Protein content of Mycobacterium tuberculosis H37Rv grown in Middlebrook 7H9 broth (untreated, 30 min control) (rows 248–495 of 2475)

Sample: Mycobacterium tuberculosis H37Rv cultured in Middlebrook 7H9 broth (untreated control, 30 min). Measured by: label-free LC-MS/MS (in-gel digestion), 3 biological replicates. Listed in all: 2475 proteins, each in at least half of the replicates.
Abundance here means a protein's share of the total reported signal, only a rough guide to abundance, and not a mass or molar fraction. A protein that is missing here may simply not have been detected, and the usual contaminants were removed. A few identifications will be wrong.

| rank | symbol | accession | name | abundance (ppm) |
| --- | --- | --- | --- | --- |
| 248 | rplM | P9WHE1 | Large ribosomal subunit protein uL13 | 800 |
| 249 | Rv1703c | L0TAD5 | Probable O-methyltransferase Rv1703c | 790 |
| 250 | Rv3094c | O05773 | Hydroxylase | 790 |
| 251 | Rv0635 | P9WFK1 | UPF0336 protein Rv0635 | 790 |
| 252 | gabD2 | P9WNX7 | Putative succinate-semialdehyde dehydrogenase [NADP(+)] 2 | 790 |
| 253 | mpt64 | P9WIN9 | Immunogenic protein MPT64 | 790 |
| 254 | lppX | P9WK65 | Putative phthiocerol dimycocerosate transporter LppX | 790 |
| 255 | accD6 | P9WQH5 | Biotin-dependent acetyl-/propionyl-coenzyme A carboxylase beta6 subunit | 770 |
| 256 | ilvX | O53554 | Putative acetolactate synthase large subunit IlvX | 770 |
| 257 | Rv0183 | O07427 | Monoacylglycerol lipase | 770 |
| 258 | serC | P9WQ73 | Phosphoserine aminotransferase | 770 |
| 259 | Rv2161c | O06216 | Conserved protein | 770 |
| 260 | cydA | L7N662 | Probable integral membrane cytochrome D ubiquinol oxidase (Subunit I) CydA (Cytochrome BD-I oxidase subunit I) | 770 |
| 261 | cmaA2 | P9WPB5 | Cyclopropane mycolic acid synthase 2 | 760 |
| 262 | moxR2 | I6YGX9 | Probable methanol dehydrogenase transcriptional regulatory protein MoxR2 | 760 |
| 263 | rplS | P9WHC9 | Large ribosomal subunit protein bL19 | 740 |
| 264 | htrA1 | O06291 | Probable serine protease HtrA1 | 740 |
| 265 | gltX | P9WFV9 | Glutamate--tRNA ligase | 740 |
| 266 | tgs2 | P9WKC7 | Probable diacyglycerol O-acyltransferase tgs2 | 730 |
| 267 | dnaJ1 | P9WNV9 | Chaperone protein DnaJ 1 | 730 |
| 268 | mmaA4 | Q79FX8 | Hydroxymycolate synthase MmaA4 | 730 |
| 269 | Rv0247c | O53669 | Probable succinate dehydrogenase [iron-sulfur subunit] (Succinic dehydrogenase) | 730 |
| 270 | nrdE | P9WH75 | Ribonucleoside-diphosphate reductase subunit alpha | 720 |
| 271 | rplX | P9WHB7 | Large ribosomal subunit protein uL24 | 720 |
| 272 | rplR | P9WHD1 | Large ribosomal subunit protein uL18 | 720 |
| 273 | adoK | P9WID5 | Adenosine kinase | 710 |
| 274 | Rv3920c | O53598 | Conserved protein similar to jag protein | 710 |
| 275 | tesA | P9WQD5 | Thioesterase TesA | 710 |
| 276 | Rv1544 | Q10782 | Possible ketoacyl reductase | 710 |
| 277 | Rv0566c | P9WFK9 | Nucleotide-binding protein Rv0566c | 710 |
| 278 | pfkB | P9WID3 | ATP-dependent 6-phosphofructokinase isozyme 2 | 710 |
| 279 | lipN | P95125 | Carboxylic ester hydrolase LipN | 700 |
| 280 | Rv1856c | P9WGQ1 | Putative oxidoreductase Rv1856c | 700 |
| 281 | mtcA1 | P9WPJ7 | Beta-carbonic anhydrase 1 | 700 |
| 282 | prrA | P9WGM1 | Transcriptional regulatory protein PrrA | 700 |
| 283 | Rv2226 | P9WLH9 | Uncharacterized protein Rv2226 | 700 |
| 284 | Rv2302 | P9WLD5 | Uncharacterized protein Rv2302 | 700 |
| 285 | korB | O53181 | 2-oxoglutarate oxidoreductase subunit KorB | 700 |
| 286 | trpA | P9WFY1 | Tryptophan synthase alpha chain | 690 |
| 287 | sigA | P9WGI1 | RNA polymerase sigma factor SigA | 690 |
| 288 | rplT | P9WHC5 | Large ribosomal subunit protein bL20 | 690 |
| 289 | Rv0338c | O33268 | Probable iron-sulfur-binding reductase | 680 |
| 290 | Rv0250c | O53672 | Uncharacterized protein Rv0250c | 680 |
| 291 | rplN | P9WHD9 | Large ribosomal subunit protein uL14 | 680 |
| 292 | Rv1324 | P9WG61 | Uncharacterized protein Rv1324 | 680 |
| 293 | rplV | P9WHC1 | Large ribosomal subunit protein uL22 | 680 |
| 294 | Rv0333 | O33273 | SnoaL-like domain-containing protein | 680 |
| 295 | espG5 | O53943 | ESX-5 secretion-associated protein EspG5 | 680 |
| 296 | Rv0390 | P95198 | Conserved protein | 670 |
| 297 | infB | P9WKK1 | Translation initiation factor IF-2 | 660 |
| 298 | hemL | P9WMN9 | Glutamate-1-semialdehyde 2,1-aminomutase | 660 |
| 299 | Rv2952 | P9WIN3 | Phthiotriol/phenolphthiotriol dimycocerosates methyltransferase | 660 |
| 300 | espD | P9WJD5 | ESX-1 secretion-associated protein EspD | 650 |
| 301 | fadE5 | O53666 | Broad-specificity linear acyl-CoA dehydrogenase FadE5 | 650 |
| 302 | gpmA | P9WIC9 | 2,3-bisphosphoglycerate-dependent phosphoglycerate mutase | 640 |
| 303 | Rv1637c | O06154 | Conserved protein | 630 |
| 304 | rplQ | P9WHD3 | Large ribosomal subunit protein bL17 | 630 |
| 305 | lpqH | P9WK61 | Lipoprotein LpqH | 630 |
| 306 | pepN | L7N655 | Probable aminopeptidase N PepN (Lysyl aminopeptidase) (LYS-AP) (Alanine aminopeptidase) | 630 |
| 307 | mabA | P9WGT3 | 3-oxoacyl-[acyl-carrier-protein] reductase MabA | 630 |
| 308 | dnaN | P9WNU1 | Beta sliding clamp | 630 |
| 309 | Rv0572A | P0DMM4 | Uncharacterized protein Rv0572A | 630 |
| 310 | rip3 | P9WHR1 | Putative zinc metalloprotease Rip3 | 630 |
| 311 | gcvT | P9WN51 | Aminomethyltransferase | 620 |
| 312 | Rv3134c | P9WFD3 | Universal stress protein Rv3134c | 620 |
| 313 | Rv2004c | P9WLN3 | Uncharacterized protein Rv2004c | 610 |
| 314 | ilvD | P9WKJ5 | Dihydroxy-acid dehydratase | 610 |
| 315 | secA2 | P9WGP3 | Protein translocase subunit SecA 2 | 610 |
| 316 | htdX | O53664 | 3-hydroxyacyl-thioester dehydratase X | 600 |
| 317 | Rv2563 | P9WG15 | Uncharacterized ABC transporter permease Rv2563 | 600 |
| 318 | yajC | P9WL75 | Sec translocon accessory complex subunit YajC | 600 |
| 319 | eccA1 | P9WPH9 | ESX-1 secretion system protein EccA1 | 600 |
| 320 | fadE15 | O53158 | Probable acyl-CoA dehydrogenase FadE15 | 600 |
| 321 | Rv3099c | O05777 | Conserved protein | 600 |
| 322 | Rv2509 | I6Y9I3 | Probable short-chain type dehydrogenase/reductase | 590 |
| 323 | echA16 | I6YEH6 | Probable enoyl-CoA hydratase EchA16 (Enoyl hydrase) (Unsaturated acyl-CoA hydratase) (Crotonase) | 590 |
| 324 | Rv1261c | P9WP13 | F420H(2)-dependent quinone reductase Rv1261c | 590 |
| 325 | fadD21 | P9WQ49 | Putative fatty-acid--CoA ligase FadD21 | 590 |
| 326 | lprA | P9WK55 | Lipoprotein LprA | 580 |
| 327 | proA | P9WHV1 | Gamma-glutamyl phosphate reductase | 580 |
| 328 | rpsR1 | P9WH49 | Small ribosomal subunit protein bS18A | 580 |
| 329 | cbs | P9WP51 | Probable cystathionine beta-synthase Rv1077 | 580 |
| 330 | Rv2951c | P9WIB7 | Phthiodiolone/phenolphthiodiolone dimycocerosates ketoreductase | 570 |
| 331 | tpiA | P9WG43 | Triosephosphate isomerase | 570 |
| 332 | Rv1732c | P71990 | Conserved protein | 570 |
| 333 | atpF | P9WPV5 | ATP synthase subunit b | 570 |
| 334 | Rv1264 | P9WMU9 | pH-sensitive adenylate cyclase Rv1264 | 570 |
| 335 | cdh | P9WPG9 | Probable CDP-diacylglycerol pyrophosphatase | 560 |
| 336 | dprE2 | P9WGS9 | Decaprenylphosphoryl-2-keto-beta-D-erythro-pentose reductase | 560 |
| 337 | Rv3520c | O53565 | Putative coenzyme F420-dependent oxidoreductase Rv3520c | 560 |
| 338 | hns | I6YHB0 | Histone-like protein Rv3852 | 550 |
| 339 | Rv1751 | O65936 | Probable oxidoreductase | 550 |
| 340 | bpa | P9WKX3 | Bacterial proteasome activator | 550 |
| 341 | Rv1770 | O06803 | Conserved protein | 550 |
| 342 | Rv2054 | O86353 | Conserved protein | 550 |
| 343 | echA9 | O53419 | Possible enoyl-CoA hydratase EchA9 (Enoyl hydrase) (Unsaturated acyl-CoA hydratase) (Crotonase) | 550 |
| 344 | rplB | P9WHA5 | Large ribosomal subunit protein uL2 | 550 |
| 345 | guaB3 | P9WKI5 | Uncharacterized oxidoreductase Rv3410c | 540 |
| 346 | Rv3528c | I6YGE4 | Methyltransferase | 540 |
| 347 | eccD3 | P9WNQ3 | ESX-3 secretion system protein EccD3 | 540 |
| 348 | Rv2953 | P9WGV5 | Trans-acting enoyl reductase | 540 |
| 349 | Rv1144 | P9WGQ7 | Uncharacterized oxidoreductase Rv1144 | 540 |
| 350 | thrC | P9WG59 | Threonine synthase | 540 |
| 351 | Rv1489 | L7N692 | Conserved protein | 540 |
| 352 | Rv1869c | P95146 | Probable reductase | 530 |
| 353 | bisC | O06817 | Probable biotin sulfoxide reductase BisC (BDS reductase) (BSO reductase) | 530 |
| 354 | qor | O53146 | Probable quinone reductase Qor (NADPH:quinone reductase) (Zeta-crystallin homolog protein) | 530 |
| 355 | mmpL3 | P9WJV5 | Trehalose monomycolate exporter MmpL3 | 530 |
| 356 | Rv0738 | P9WKS3 | Uncharacterized protein Rv0738 | 530 |
| 357 | espL | P9WJB9 | ESX-1 secretion-associated protein EspL | 530 |
| 358 | hom | P9WPX1 | Homoserine dehydrogenase | 530 |
| 359 | Rv3075c | I6YF40 | Conserved protein | 520 |
| 360 | rpsK | P9WH65 | Small ribosomal subunit protein uS11 | 520 |
| 361 | eccE3 | P9WJE5 | ESX-3 secretion system protein EccE3 | 520 |
| 362 | nadC | P9WJJ7 | Nicotinate-nucleotide pyrophosphorylase [carboxylating] | 520 |
| 363 | ftsE | O05779 | Cell division ATP-binding protein FtsE | 520 |
| 364 | gmdA | P71790 | GDP-mannose 4,6-dehydratase | 520 |
| 365 | Rv1829 | P9WLR5 | Uncharacterized protein Rv1829 | 520 |
| 366 | sigH | P9WGH9 | ECF RNA polymerase sigma factor SigH | 520 |
| 367 | qcrB | P9WP37 | Cytochrome bc1 complex cytochrome b subunit | 510 |
| 368 | Rv2028c | P9WFD9 | Universal stress protein Rv2028c | 510 |
| 369 | guaB | P9WKI7 | Inosine-5'-monophosphate dehydrogenase | 510 |
| 370 | Rv3076 | I6X666 | Cyclase | 510 |
| 371 | ephD | P9WGS3 | Probable oxidoreductase EphD | 510 |
| 372 | hrcA | P9WMK3 | Heat-inducible transcription repressor HrcA | 510 |
| 373 | alaS | P9WFW7 | Alanine--tRNA ligase | 510 |
| 374 | pepQ | I6YDN6 | Probable cytoplasmic peptidase PepQ | 510 |
| 375 | Rv2258c | O53532 | S-adenosylmethionine-dependent methyltransferase Rv2258c | 510 |
| 376 | purH | P9WHM7 | Bifunctional purine biosynthesis protein PurH | 510 |
| 377 | Rv3273 | P96878 | Probable transmembrane carbonic anhydrase (Carbonate dehydratase) (Carbonic dehydratase) | 510 |
| 378 | Rv3400 | P9WKZ7 | Beta-phosphoglucomutase | 510 |
| 379 | gcvH | P9WN55 | Glycine cleavage system H protein | 510 |
| 380 | nuoF | P9WIV7 | NADH-quinone oxidoreductase subunit F | 510 |
| 381 | manB | L7N6A5 | Mannose-1-phosphate guanylyltransferase | 500 |
| 382 | Rv0281 | P9WFI9 | Putative S-adenosyl-L-methionine-dependent methyltransferase Rv0281 | 500 |
| 383 | pstS2 | P9WGT9 | Phosphate-binding protein PstS 2 | 500 |
| 384 | lpqG | I6X7X3 | Probable conserved lipoprotein LpqG | 500 |
| 385 | mak | O07177 | Maltokinase | 500 |
| 386 | icl | P9WKK7 | Isocitrate lyase | 490 |
| 387 | espB | P9WJD9 | ESX-1 secretion-associated protein EspB | 490 |
| 388 | amiC | P9WQ95 | Putative amidase AmiC | 490 |
| 389 | fadE6 | P95228 | Probable acyl-CoA dehydrogenase FadE6 | 490 |
| 390 | carD | P9WJG3 | RNA polymerase-binding transcription factor CarD | 490 |
| 391 | fhaB | P9WJB5 | FHA domain-containing protein FhaB | 490 |
| 392 | Rv3850 | P96227 | Conserved protein | 490 |
| 393 | rpmC | P9WHA7 | Large ribosomal subunit protein uL29 | 490 |
| 394 | uvrA | P9WQK7 | UvrABC system protein A | 490 |
| 395 | cspB | I6WZM9 | Probable cold shock-like protein B CspB | 480 |
| 396 | ino1 | P9WKI1 | Inositol-3-phosphate synthase | 480 |
| 397 | ask | P9WPX3 | Aspartokinase | 480 |
| 398 | Rv0479c | P9WKV7 | Uncharacterized protein Rv0479c | 480 |
| 399 | pra | P9WIM7 | Proline-rich antigen homolog | 470 |
| 400 | mobA | P9WJQ9 | Probable molybdenum cofactor guanylyltransferase | 470 |
| 401 | eccC5 | P9WNA5 | ESX-5 secretion system protein EccC5 | 470 |
| 402 | ceoB | I6XF25 | TRK system potassium uptake protein CeoB | 470 |
| 403 | Rv3311 | O53362 | Conserved protein | 470 |
| 404 | Rv0525 | O06391 | Uncharacterized protein Rv0525 | 470 |
| 405 | espA | P9WJE1 | ESX-1 secretion-associated protein EspA | 470 |
| 406 | leuB | P9WKK9 | 3-isopropylmalate dehydrogenase | 470 |
| 407 | Rv2716 | P9WL43 | Uncharacterized protein Rv2716 | 470 |
| 408 | Rv0925c | I6Y946 | Conserved protein | 470 |
| 409 | guaA | P9WMS7 | GMP synthase [glutamine-hydrolyzing] | 470 |
| 410 | priA | P9WMM5 | Phosphoribosyl isomerase A | 470 |
| 411 | argS | P9WFW5 | Arginine--tRNA ligase | 470 |
| 412 | accD4 | O53578 | Biotin-dependent long chain acyl-coenzyme A carboxylase beta4 subunit | 460 |
| 413 | argG | P9WPW7 | Argininosuccinate synthase | 460 |
| 414 | glnA2 | P9WN37 | Glutamine synthetase | 460 |
| 415 | iniB | P9WJ97 | Isoniazid-induced protein IniB | 460 |
| 416 | Rv3718c | I6XI16 | Conserved protein | 460 |
| 417 | Rv2603c | P9WGA5 | Probable transcriptional regulatory protein Rv2603c | 460 |
| 418 | leuA | P9WQB3 | 2-isopropylmalate synthase | 460 |
| 419 | Rv0647c | P9WQI1 | Uncharacterized protein Rv0647c | 450 |
| 420 | secA1 | P9WGP5 | Protein translocase subunit SecA 1 | 450 |
| 421 | O53718 | O53718 | Possible conserved secreted protein | 450 |
| 422 | rpiB | P9WKD7 | Ribose-5-phosphate isomerase B | 450 |
| 423 | nuoI | P9WJG9 | NADH-quinone oxidoreductase subunit I | 450 |
| 424 | metC | O53390 | Probable O-acetylhomoserine sulfhydrylase MetC (Homocysteine synthase) (O-acetylhomoserine (Thiol)-lyase) (OAH sulfhydrylase) (O-acetyl-L-homoserine sulfhydrylase) | 450 |
| 425 | Rv1875 | O07754 | Conserved protein | 450 |
| 426 | ppa | P9WI55 | Inorganic pyrophosphatase | 450 |
| 427 | lpqD | O50416 | Probable conserved lipoprotein LpqD | 450 |
| 428 | Rv0120c | P9WNM9 | Elongation factor G-like protein | 450 |
| 429 | glpX | P9WN21 | Fructose-1,6-bisphosphatase class 2 | 450 |
| 430 | bcp | P9WIE1 | Putative peroxiredoxin Rv2521 | 440 |
| 431 | Rv3193c | P9WFL3 | UPF0182 protein Rv3193c | 440 |
| 432 | nuoG | P9WIV9 | NADH-quinone oxidoreductase subunit G | 440 |
| 433 | Rv0863 | I6XWF9 | Uncharacterized protein | 440 |
| 434 | murE | P9WJL3 | UDP-N-acetylmuramoyl-L-alanyl-D-glutamate--2,6-diaminopimelate ligase | 440 |
| 435 | moeZ | P9WMN7 | Probable adenylyltransferase/sulfurtransferase MoeZ | 440 |
| 436 | pcaA | P9WPB3 | Cyclopropane mycolic acid synthase 3 | 440 |
| 437 | Rv3205c | O05861 | Conserved protein | 440 |
| 438 | gatA | P9WQA1 | Glutamyl-tRNA(Gln) amidotransferase subunit A | 440 |
| 439 | rmlB | P9WN65 | dTDP-glucose 4,6-dehydratase | 440 |
| 440 | Rv0458 | P9WNY1 | Probable aldehyde dehydrogenase | 440 |
| 441 | nrdZ | P9WH77 | Vitamin B12-dependent ribonucleoside-diphosphate reductase | 440 |
| 442 | Rv2345 | P9WFJ5 | UPF0603 protein Rv2345 | 440 |
| 443 | espH | O69732 | ESX-1 secretion-associated protein EspH | 430 |
| 444 | echA1 | P96404 | Probable enoyl-CoA hydratase EchA1 (Enoyl hydrase) (Unsaturated acyl-CoA hydratase) (Crotonase) | 430 |
| 445 | atpC | P9WPV1 | ATP synthase epsilon chain | 430 |
| 446 | ffh | P9WGD7 | Signal recognition particle protein | 430 |
| 447 | Rv1836c | P9WLQ9 | Uncharacterized protein Rv1836c | 430 |
| 448 | Rv0227c | P96409 | Probable conserved membrane protein | 430 |
| 449 | proS | P9WFT9 | Proline--tRNA ligase | 430 |
| 450 | Rv1893 | O07739 | Uncharacterized protein | 430 |
| 451 | Rv0530 | O06396 | Conserved protein | 430 |
| 452 | chdC | P9WL45 | Coproheme decarboxylase | 430 |
| 453 | glyQS | P9WFV7 | Glycine--tRNA ligase | 430 |
| 454 | Rv0504c | P9WFK3 | UPF0336 protein Rv0504c | 420 |
| 455 | parB | P9WIJ9 | Probable chromosome-partitioning protein ParB | 420 |
| 456 | Rv1404 | P71672 | Probable transcriptional regulatory protein | 420 |
| 457 | Rv2564 | P9WQI5 | Uncharacterized ABC transporter ATP-binding protein Rv2564 | 410 |
| 458 | serB2 | O53289 | Phosphoserine phosphatase SerB2 | 410 |
| 459 | rpsT | P9WH41 | Small ribosomal subunit protein bS20 | 410 |
| 460 | prcB | P9WHT9 | Proteasome subunit beta | 410 |
| 461 | trpB | P9WFX9 | Tryptophan synthase beta chain | 410 |
| 462 | Rv2091c | P9WLJ5 | Uncharacterized protein Rv2091c | 410 |
| 463 | Rv0637 | P9WFJ9 | UPF0336 protein Rv0637 | 410 |
| 464 | Rv3778c | P9WQ67 | Uncharacterized protein Rv3778c | 410 |
| 465 | whiA | P9WF45 | Probable cell division protein WhiA | 400 |
| 466 | Rv2294 | P9WQ83 | Putative cystathionine beta-lyase | 400 |
| 467 | ephG | O33283 | Epoxide hydrolase EphG | 400 |
| 468 | fadD7 | O07169 | Probable fatty-acid-CoA ligase FadD7 (Fatty-acid-CoA synthetase) (Fatty-acid-CoA synthase) | 400 |
| 469 | gatB | P9WN61 | Aspartyl/glutamyl-tRNA(Asn/Gln) amidotransferase subunit B | 400 |
| 470 | bagB | I6Y498 | ATPase BagB | 400 |
| 471 | cysH | P9WIK3 | Adenosine 5'-phosphosulfate reductase | 400 |
| 472 | glmS | P9WN49 | Glutamine--fructose-6-phosphate aminotransferase [isomerizing] | 400 |
| 473 | Rv0315 | O07242 | Possible beta-1,3-glucanase | 400 |
| 474 | mtb12 | P9WIN7 | Low molecular weight antigen MTB12 | 400 |
| 475 | apa | P9WIR7 | Alanine and proline-rich secreted protein Apa | 400 |
| 476 | rplO | P9WHD7 | Large ribosomal subunit protein uL15 | 400 |
| 477 | pdxS | P9WII9 | Pyridoxal 5'-phosphate synthase subunit PdxS | 400 |
| 478 | Rv2129c | O33263 | Probable oxidoreductase | 400 |
| 479 | fadA4 | P9WG69 | Probable acetyl-CoA acetyltransferase | 400 |
| 480 | Rv0731c | P9WFI5 | Putative S-adenosyl-L-methionine-dependent methyltransferase Rv0731c | 390 |
| 481 | efp | P9WNM3 | Elongation factor P | 390 |
| 482 | topA | P9WG49 | DNA topoisomerase 1 | 390 |
| 483 | Rv0688 | P95034 | Putative ferredoxin reductase | 390 |
| 484 | esxA | P9WNK7 | 6 kDa early secretory antigenic target | 390 |
| 485 | pgi | P9WN69 | Glucose-6-phosphate isomerase | 390 |
| 486 | Rv2749 | O33291 | Conserved protein | 390 |
| 487 | dhaA | P9WMR9 | Haloalkane dehalogenase 3 | 390 |
| 488 | fadD6 | O05307 | Medium/long-chain-fatty-acid--CoA ligase FadD6 | 380 |
| 489 | hip1 | P9WHR3 | Serine protease Hip1 | 380 |
| 490 | bagA | P9WKX5 | ATPase BagA | 380 |
| 491 | eccB5 | P9WNQ9 | ESX-5 secretion system ATPase EccB5 | 380 |
| 492 | leuD | P9WK95 | 3-isopropylmalate dehydratase small subunit | 380 |
| 493 | gabD1 | P9WNX9 | Succinate-semialdehyde dehydrogenase [NADP(+)] 1 | 380 |
| 494 | espF | P9WJD1 | ESX-1 secretion-associated protein EspF | 380 |
| 495 | Rv1245c | O50460 | Probable short-chain type dehydrogenase/reductase | 380 |